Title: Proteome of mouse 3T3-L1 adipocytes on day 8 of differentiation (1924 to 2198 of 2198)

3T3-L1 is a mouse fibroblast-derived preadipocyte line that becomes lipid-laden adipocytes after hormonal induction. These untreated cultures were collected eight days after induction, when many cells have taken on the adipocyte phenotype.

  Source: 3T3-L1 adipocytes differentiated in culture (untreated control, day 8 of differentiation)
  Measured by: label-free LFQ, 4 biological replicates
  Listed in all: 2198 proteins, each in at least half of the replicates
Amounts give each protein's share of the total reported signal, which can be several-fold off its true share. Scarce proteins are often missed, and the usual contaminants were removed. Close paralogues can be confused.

Vps26c (Vacuolar protein sorting-associated protein 26C): 34 ppm; Klc1 (Kinesin light chain 1): 34 ppm, found in 3 of 4; Lama4 (Laminin subunit alpha-4): 34 ppm; Ubxn4 (UBX domain-containing protein 4): 34 ppm; Vwa8 (von Willebrand factor A domain-containing protein 8): 34 ppm; Gng2 (Guanine nucleotide-binding protein G(I)/G(S)/G(O) subunit gamma-2): 34 ppm; Stam2 (Signal transducing adapter molecule 2): 34 ppm, found in 3 of 4; Itpr1 (Inositol 1,4,5-trisphosphate-gated calcium channel ITPR1): 34 ppm; Akt1 (RAC-alpha serine/threonine-protein kinase): 34 ppm, found in 2 of 4; Cul3 (Cullin-3): 34 ppm; Ide (Insulin-degrading enzyme): 34 ppm; Mrps26 (Small ribosomal subunit protein mS26): 34 ppm.
Osbpl11/Osbpl10 (Oxysterol-binding protein-related protein 11): 34 ppm; Prrc2c (Protein PRRC2C): 34 ppm; Gnaq (Guanine nucleotide-binding protein G(q) subunit alpha): 33 ppm, found in 3 of 4; Arap1 (Arf-GAP with Rho-GAP domain, ANK repeat and PH domain-containing protein 1): 33 ppm; Lsm8 (U6 snRNA-associated Sm-like protein LSm8): 33 ppm, found in 2 of 4; Ubl4a (Ubiquitin-like protein 4A): 33 ppm; Csde1 (Cold shock domain-containing protein E1): 33 ppm, found in 2 of 4; Rasa3 (Ras GTPase-activating protein 3): 33 ppm; Gna13 (Guanine nucleotide-binding protein subunit alpha-13): 32 ppm, found in 3 of 4; Pdlim1 (PDZ and LIM domain protein 1): 32 ppm; Poglut1 (Protein O-glucosyltransferase 1): 32 ppm; Casp8 (Caspase-8): 32 ppm.
Wnk1 (Serine/threonine-protein kinase WNK1): 32 ppm; Cul7 (Cullin-7): 32 ppm, found in 3 of 4; Clip2 (CAP-Gly domain-containing linker protein 2): 32 ppm; Srprb (Signal recognition particle receptor subunit beta): 32 ppm, found in 3 of 4; Tmsb4x (Thymosin beta-4): 32 ppm, found in 2 of 4; G6pc3 (Glucose-6-phosphatase 3): 32 ppm; Drg2 (Developmentally-regulated GTP-binding protein 2): 32 ppm; Cpox (Oxygen-dependent coproporphyrinogen-III oxidase, mitochondrial): 31 ppm; Nfkb1 (Nuclear factor NF-kappa-B p105 subunit): 31 ppm; Ctbs (Di-N-acetylchitobiase): 31 ppm; Itsn1 (Intersectin-1): 31 ppm; Mta2 (Metastasis-associated protein MTA2): 31 ppm.
Farp1 (FERM, ARHGEF and pleckstrin domain-containing protein 1): 31 ppm, found in 3 of 4; Cstf2 (Cleavage stimulation factor subunit 2): 31 ppm, found in 2 of 4; Prodh (Proline dehydrogenase 1, mitochondrial): 31 ppm; Ppme1 (Protein phosphatase methylesterase 1): 31 ppm; Prmt5 (Protein arginine N-methyltransferase 5): 30 ppm; Coro7 (Coronin-7): 30 ppm; Fstl1 (Follistatin-related protein 1): 30 ppm; Sltm (SAFB-like transcription modulator): 30 ppm, found in 2 of 4; Nradd (Death domain-containing membrane protein NRADD): 30 ppm; Gatd1 (Glutamine amidotransferase-like class 1 domain-containing protein 1): 30 ppm; Gga2 (ADP-ribosylation factor-binding protein GGA2): 30 ppm; Echdc3 (Enoyl-CoA hydratase domain-containing protein 3, mitochondrial): 30 ppm, found in 3 of 4.
Ptpn23 (Tyrosine-protein phosphatase non-receptor type 23): 30 ppm; Ppp1r9b (Neurabin-2): 30 ppm, found in 3 of 4; Rpa3 (Replication protein A 14 kDa subunit): 30 ppm; Nup133 (Nuclear pore complex protein Nup133): 30 ppm; Huwe1 (E3 ubiquitin-protein ligase HUWE1): 30 ppm; Cd82 (CD82 antigen): 30 ppm; Plrg1 (Pleiotropic regulator 1): 30 ppm, found in 3 of 4; Nsun2 (RNA cytosine C(5)-methyltransferase NSUN2): 29 ppm, found in 3 of 4; Isyna1 (Inositol-3-phosphate synthase 1): 29 ppm; Dynlt1 (Dynein light chain Tctex-type 1): 29 ppm; Myo5a (Unconventional myosin-Va): 29 ppm; Prrc2a (Protein PRRC2A): 29 ppm.
Cnot9 (CCR4-NOT transcription complex subunit 9): 29 ppm, found in 3 of 4; Ccdc170 (Coiled-coil domain containing 170): 29 ppm, found in 3 of 4; Cyp20a1 (Cytochrome P450 20A1): 29 ppm, found in 3 of 4; Rad23a (UV excision repair protein RAD23 homolog A): 29 ppm; Rbbp7 (Histone-binding protein RBBP7): 29 ppm; Thoc2 (THO complex subunit 2): 28 ppm; Babam2 (BRISC and BRCA1-A complex member 2): 28 ppm; Klhl22 (Kelch-like protein 22): 28 ppm; Eif4g2 (Eukaryotic translation initiation factor 4 gamma 2): 28 ppm, found in 3 of 4; Ckap5 (Cytoskeleton-associated protein 5): 28 ppm; Dhrs1 (Dehydrogenase/reductase SDR family member 1): 28 ppm, found in 2 of 4; Pi4ka (Phosphatidylinositol 4-kinase alpha): 28 ppm.
Ddx23 (Probable ATP-dependent RNA helicase DDX23): 27 ppm; Usp39 (Ubiquitin carboxyl-terminal hydrolase 39): 27 ppm; Chordc1 (Cysteine and histidine-rich domain-containing protein 1): 27 ppm, found in 3 of 4; Nisch (Nischarin): 27 ppm; Aldh16a1 (Aldehyde dehydrogenase family 16 member A1): 27 ppm; Eno3 (Beta-enolase): 27 ppm; Ifi202 (Interferon-activable protein 202): 27 ppm; Slc11a2 (Natural resistance-associated macrophage protein 2): 27 ppm; Nckap1 (Nck-associated protein 1): 26 ppm; Paip1 (Polyadenylate-binding protein-interacting protein 1): 26 ppm, found in 3 of 4; Snw1 (SNW domain-containing protein 1): 26 ppm; Ddx21 (Nucleolar RNA helicase 2): 26 ppm.
Acin1 (Apoptotic chromatin condensation inducer in the nucleus): 26 ppm; Sult1a1 (Sulfotransferase 1A1): 26 ppm; Pnn (Pinin): 26 ppm, found in 2 of 4; Elp3 (Elongator complex protein 3): 26 ppm, found in 2 of 4; Nudt9 (ADP-ribose pyrophosphatase, mitochondrial): 26 ppm; D2hgdh (D-2-hydroxyglutarate dehydrogenase, mitochondrial): 26 ppm, found in 3 of 4; Psmd10 (26S proteasome non-ATPase regulatory subunit 10): 26 ppm; Sec24b (SEC24 homolog B, COPII coat complex component): 26 ppm; Dnajc10 (DnaJ homolog subfamily C member 10): 25 ppm; Sun1 (SUN domain-containing protein 1): 25 ppm; Rap1gds1 (Rap1 GTPase-GDP dissociation stimulator 1): 25 ppm; Sec16a (Protein transport protein Sec16A): 25 ppm, found in 3 of 4.
Q6PIU9 (Uncharacterized protein FLJ45252 homolog): 25 ppm, found in 3 of 4; Frs2 (Fibroblast growth factor receptor substrate 2): 25 ppm; Prkag1/Prkag2 (5'-AMP-activated protein kinase subunit gamma-1): 24 ppm, found in 2 of 4; Cobll1 (Cordon-bleu protein-like 1): 24 ppm; Coq6 (Ubiquinone biosynthesis monooxygenase COQ6, mitochondrial): 24 ppm, found in 3 of 4; Stx4 (Syntaxin-4): 24 ppm, found in 3 of 4; Gmppa (Mannose-1-phosphate guanylyltransferase regulatory subunit alpha): 24 ppm, found in 3 of 4; Washc3 (WASH complex subunit 3): 24 ppm, found in 3 of 4; Osgep (tRNA N6-adenosine threonylcarbamoyltransferase): 24 ppm; Cd2ap (CD2-associated protein): 24 ppm; Ptgs1 (Prostaglandin G/H synthase 1): 24 ppm, found in 3 of 4; Mrpl1 (Large ribosomal subunit protein uL1m): 24 ppm, found in 3 of 4.
Uba6 (Ubiquitin-like modifier-activating enzyme 6): 24 ppm, found in 3 of 4; Erap1 (Endoplasmic reticulum aminopeptidase 1): 24 ppm; Lyar (Cell growth-regulating nucleolar protein): 23 ppm; Dock1 (Dedicator of cytokinesis protein 1): 23 ppm; Adam9 (Disintegrin and metalloproteinase domain-containing protein 9): 23 ppm; Stxbp3 (Syntaxin-binding protein 3): 23 ppm; Grcc10 (Protein C10): 23 ppm; Cbx1 (Chromobox protein homolog 1): 23 ppm, found in 3 of 4; Trip12 (E3 ubiquitin-protein ligase TRIP12): 23 ppm; Timmdc1 (Complex I assembly factor TIMMDC1, mitochondrial): 23 ppm; Metap2 (Methionine aminopeptidase 2): 23 ppm; Dnmt3a (DNA (cytosine-5)-methyltransferase 3A): 23 ppm.
Tom1l2 (TOM1-like protein 2): 23 ppm; Ctnnbl1 (Beta-catenin-like protein 1): 23 ppm; Rdh13 (Retinol dehydrogenase 13): 23 ppm, found in 3 of 4; Usp47 (Ubiquitin carboxyl-terminal hydrolase 47): 23 ppm, found in 3 of 4; Eif2b4 (Translation initiation factor eIF2B subunit delta): 23 ppm, found in 3 of 4; Rpap3 (RNA polymerase II-associated protein 3): 22 ppm, found in 3 of 4; Mrps30 (Large ribosomal subunit protein mL65): 22 ppm; Baz1b (Tyrosine-protein kinase BAZ1B): 22 ppm; Tradd (Tumor necrosis factor receptor type 1-associated DEATH domain protein): 22 ppm, found in 2 of 4; Hectd1 (E3 ubiquitin-protein ligase HECTD1): 22 ppm; Sugt1 (Protein SGT1 homolog): 22 ppm; Mprip (Myosin phosphatase Rho-interacting protein): 22 ppm, found in 3 of 4.
Tuba4a (Tubulin alpha-4A chain): 22 ppm, found in 3 of 4; Ankfy1 (Rabankyrin-5): 22 ppm, found in 2 of 4; Wdr11 (WD repeat-containing protein 11): 22 ppm, found in 3 of 4; Parp12 (Protein mono-ADP-ribosyltransferase PARP12): 22 ppm; Asap1 (Arf-GAP with SH3 domain, ANK repeat and PH domain-containing protein 1): 22 ppm; Osbpl9 (Oxysterol-binding protein-related protein 9): 21 ppm; Ppp2r2a (Serine/threonine-protein phosphatase 2A 55 kDa regulatory subunit B alpha isoform): 21 ppm, found in 2 of 4; Mtrex (Exosome RNA helicase MTR4): 21 ppm, found in 3 of 4; Fxr1 (RNA-binding protein FXR1): 21 ppm, found in 2 of 4; Galns (N-acetylgalactosamine-6-sulfatase): 21 ppm; Birc6 (Dual E2 ubiquitin-conjugating enzyme/E3 ubiquitin-protein ligase BIRC6): 20 ppm; Csrp2 (Cysteine and glycine-rich protein 2): 20 ppm.
Washc2 (WASH complex subunit 2): 20 ppm; Usp4 (Ubiquitin carboxyl-terminal hydrolase 4): 20 ppm; Rabgap1 (Rab GTPase-activating protein 1): 20 ppm, found in 3 of 4; Rabep2 (Rab GTPase-binding effector protein 2): 20 ppm, found in 3 of 4; Umps (Uridine 5'-monophosphate synthase): 20 ppm; Ric8a (Chaperone Ric-8A): 19 ppm, found in 3 of 4; Serpina3g (Serine protease inhibitor A3G): 19 ppm; Inf2 (Inverted formin-2): 19 ppm; Nub1 (NEDD8 ultimate buster 1): 19 ppm; Wbp11 (WW domain-binding protein 11): 19 ppm, found in 3 of 4; Gcat (2-amino-3-ketobutyrate coenzyme A ligase, mitochondrial): 19 ppm; Ahcyl2 (Putative adenosylhomocysteinase 3): 19 ppm, found in 2 of 4.
Sart1 (U4/U6.U5 tri-snRNP-associated protein 1): 18 ppm; Abraxas2 (BRISC complex subunit Abraxas 2): 18 ppm; Rrp1 (Ribosomal RNA processing protein 1 homolog A): 18 ppm; Oga (Protein O-GlcNAcase): 18 ppm; Rbm33 (RNA-binding protein 33): 17 ppm; Dag1 (Dystroglycan 1): 17 ppm, found in 2 of 4; Sh3kbp1 (SH3 domain-containing kinase-binding protein 1): 17 ppm; Rab22a (Ras-related protein Rab-22A): 17 ppm, found in 2 of 4; Xpo5 (Exportin-5): 17 ppm; Zc3h4 (Zinc finger CCCH domain-containing protein 4): 17 ppm, found in 3 of 4; C1d (Nuclear nucleic acid-binding protein C1D): 17 ppm, found in 3 of 4; Pmvk (Phosphomevalonate kinase): 17 ppm, found in 3 of 4.
Ppp4r2 (Serine/threonine-protein phosphatase 4 regulatory subunit 2): 17 ppm; Mrps34 (Small ribosomal subunit protein mS34): 17 ppm; Mpi (Mannose-6-phosphate isomerase): 17 ppm, found in 2 of 4; Bcas2 (Pre-mRNA-splicing factor SPF27): 16 ppm, found in 3 of 4; Me2 (NAD-dependent malic enzyme, mitochondrial): 16 ppm; Nup85 (Nuclear pore complex protein Nup85): 16 ppm, found in 3 of 4; Heatr3 (HEAT repeat-containing protein 3): 16 ppm; Plod2 (Procollagen-lysine,2-oxoglutarate 5-dioxygenase 2): 16 ppm; Ccdc91 (Coiled-coil domain-containing protein 91): 16 ppm; Plcb1 (1-phosphatidylinositol 4,5-bisphosphate phosphodiesterase beta-1): 16 ppm, found in 3 of 4; Efhd2/Efhd1 (EF-hand domain-containing protein D2): 16 ppm; Tomm34 (Mitochondrial import receptor subunit TOM34): 15 ppm, found in 2 of 4.
Rab4b (Ras-related protein Rab-4B): 15 ppm; Ifit1 (Antiviral innate immune response effector IFIT1): 15 ppm; Pter (N-acetyltaurine hydrolase): 15 ppm, found in 2 of 4; Naa25 (N-alpha-acetyltransferase 25, NatB auxiliary subunit): 15 ppm, found in 3 of 4; Arhgef2 (Rho guanine nucleotide exchange factor 2): 15 ppm, found in 3 of 4; Macf1 (Microtubule-actin cross-linking factor 1, isoforms 1/2/3/4): 15 ppm; Pbxip1 (Pre-B-cell leukemia transcription factor-interacting protein 1): 15 ppm; Akr1e2 (1,5-anhydro-D-fructose reductase): 15 ppm, found in 3 of 4; Nxf1 (Nuclear RNA export factor 1): 15 ppm, found in 3 of 4; Gbp7 (Guanylate-binding protein 7): 15 ppm, found in 3 of 4; Fam114a2 (Protein FAM114A2): 14 ppm; Sptlc1 (Serine palmitoyltransferase 1): 14 ppm, found in 2 of 4.
Cp (Ceruloplasmin): 14 ppm; Parn (Poly(A)-specific ribonuclease PARN): 14 ppm, found in 2 of 4; Tiprl (TIP41-like protein): 14 ppm, found in 2 of 4; Ilkap (Integrin-linked kinase-associated serine/threonine phosphatase 2C): 14 ppm; Map7d1 (MAP7 domain-containing protein 1): 14 ppm, found in 2 of 4; Mfge8 (Lactadherin): 14 ppm, found in 2 of 4; Ifi35 (Interferon-induced 35 kDa protein homolog): 14 ppm; Ptgis (Prostacyclin synthase): 14 ppm, found in 3 of 4; Wdr81 (WD repeat-containing protein 81): 13 ppm; Wipi2 (WD repeat domain phosphoinositide-interacting protein 2): 13 ppm, found in 3 of 4; Rras (Ras-related protein R-Ras): 13 ppm, found in 2 of 4; Rprd1b (Regulation of nuclear pre-mRNA domain-containing protein 1B): 13 ppm, found in 3 of 4.
Stat2 (Signal transducer and activator of transcription 2): 13 ppm; Atp6ap1 (V-type proton ATPase subunit S1): 13 ppm, found in 3 of 4; Xpot (Exportin-T): 13 ppm; Mcm7 (DNA replication licensing factor MCM7): 13 ppm, found in 2 of 4; Hmbs (Porphobilinogen deaminase): 13 ppm, found in 2 of 4; Ccar2 (Cell cycle and apoptosis regulator protein 2): 12 ppm, found in 3 of 4; Tprkb (EKC/KEOPS complex subunit Tprkb): 12 ppm; Ptk2 (Focal adhesion kinase 1): 12 ppm, found in 3 of 4; Smap2 (Stromal membrane-associated protein 2): 12 ppm, found in 3 of 4; Maged1 (Melanoma-associated antigen D1): 12 ppm; Plscr1 (Phospholipid scramblase 1): 12 ppm; Ehbp1l1 (EH domain-binding protein 1-like protein 1): 12 ppm.
Tspan3 (Tetraspanin-3): 12 ppm, found in 3 of 4; Gnl1 (Guanine nucleotide-binding protein-like 1): 11 ppm, found in 2 of 4; Pi4k2a (Phosphatidylinositol 4-kinase type 2-alpha): 11 ppm; Vps16 (Vacuolar protein sorting-associated protein 16 homolog): 11 ppm, found in 2 of 4; Fkbp15 (FK506-binding protein 15): 11 ppm, found in 3 of 4; Cpd (Carboxypeptidase D): 11 ppm; Plcg1 (1-phosphatidylinositol 4,5-bisphosphate phosphodiesterase gamma-1): 11 ppm, found in 2 of 4; Pigs (GPI-anchor transamidase component PIGS): 11 ppm; Polr2h (DNA-directed RNA polymerases I, II, and III subunit RPABC3): 11 ppm; Specc1 (Cytospin-B): 11 ppm, found in 3 of 4; Cyp51a1 (Lanosterol 14-alpha demethylase): 11 ppm, found in 3 of 4; Gbf1 (Golgi-specific brefeldin A-resistance guanine nucleotide exchange factor 1): 10 ppm.
Gda (Guanine deaminase): 10 ppm, found in 3 of 4; Vps18 (Vacuolar protein sorting-associated protein 18 homolog): 10 ppm; Mia2 (Melanoma inhibitory activity protein 2): 10 ppm; Rbm28 (RNA-binding protein 28): 10 ppm, found in 2 of 4; Skic2 (Superkiller complex protein 2): 10 ppm; Maged2 (Melanoma-associated antigen D1): 10 ppm; Ehhadh (Peroxisomal bifunctional enzyme): 10 ppm, found in 3 of 4; Tmem176b (Transmembrane protein 176B): 9.7 ppm; Mms19 (MMS19 nucleotide excision repair protein homolog): 9.6 ppm, found in 3 of 4; Adnp (Activity-dependent neuroprotector homeobox protein): 9.6 ppm; Slk (STE20-like serine/threonine-protein kinase): 9.4 ppm; Traf2 (TNF receptor-associated factor 2): 9.2 ppm, found in 2 of 4.
Smc1a (Structural maintenance of chromosomes protein 1A): 9.1 ppm, found in 2 of 4; Syne3 (Nesprin-3): 9 ppm, found in 2 of 4; Ufl1 (E3 UFM1-protein ligase 1): 8.9 ppm, found in 2 of 4; Ist1 (IST1 homolog): 8.8 ppm, found in 2 of 4; Mdp1 (Magnesium-dependent phosphatase 1): 8.3 ppm, found in 2 of 4; Stk10 (Serine/threonine-protein kinase 10): 7.3 ppm; Exoc4 (Exocyst complex component 4): 7.2 ppm, found in 2 of 4; Heatr1 (HEAT repeat-containing protein 1): 7 ppm, found in 2 of 4; Reck (Reversion-inducing cysteine-rich protein with Kazal motifs): 6.6 ppm; Lrrfip1 (Leucine-rich repeat flightless-interacting protein 1): 6.5 ppm; Smad4 (Mothers against decapentaplegic homolog 4): 6.4 ppm, found in 3 of 4; Poglut2 (Protein O-glucosyltransferase 2): 6.1 ppm, found in 2 of 4.
Rnf114 (E3 ubiquitin-protein ligase RNF114): 5.9 ppm, found in 2 of 4; Pym1 (Partner of Y14 and mago): 5.9 ppm, found in 3 of 4; Btd (Biotinidase): 5.4 ppm, found in 2 of 4; Sart3 (Spliceosome associated factor 3, U4/U6 recycling protein): 5.4 ppm, found in 2 of 4; Abcf2 (ATP-binding cassette sub-family F member 2): 5.2 ppm, found in 2 of 4; Wdr6 (tRNA (34-2'-O)-methyltransferase regulator WDR6): 5 ppm, found in 3 of 4; Nfkb2 (Nuclear factor NF-kappa-B p100 subunit): 4.7 ppm; Yipf5 (Protein YIPF5): 4.3 ppm, found in 2 of 4; Iqsec1/Iqsec2/Iqsec3 (IQ motif and SEC7 domain-containing protein 1): 4.3 ppm, found in 2 of 4; Osbpl1a (Oxysterol-binding protein-related protein 1): 4.2 ppm; Snap47 (Synaptosomal-associated protein 47): 4.2 ppm, found in 2 of 4; Rtf1 (RNA polymerase-associated protein RTF1 homolog): 4.2 ppm.
Rab3il1 (Guanine nucleotide exchange factor for Rab-3A): 4 ppm, found in 2 of 4; Dpp9 (Dipeptidyl peptidase 9): 3.7 ppm, found in 2 of 4; Ddx27 (Probable ATP-dependent RNA helicase DDX27): 3.6 ppm, found in 2 of 4; Rigi (Antiviral innate immune response receptor RIG-I): 3.6 ppm, found in 2 of 4; Crot (Peroxisomal carnitine O-octanoyltransferase): 3.5 ppm, found in 2 of 4; Trmt61a (tRNA (adenine(58)-N(1))-methyltransferase catalytic subunit TRMT61A): 3.4 ppm, found in 2 of 4; Map6 (Microtubule-associated protein 6): 3.3 ppm, found in 3 of 4; Ppm1f (Protein phosphatase 1F): 3 ppm, found in 2 of 4; Gak (Cyclin-G-associated kinase): 2.9 ppm, found in 2 of 4; Actr10 (Actin-related protein 10): 2.8 ppm, found in 2 of 4; Eef2k (Eukaryotic elongation factor 2 kinase): 2.8 ppm, found in 2 of 4.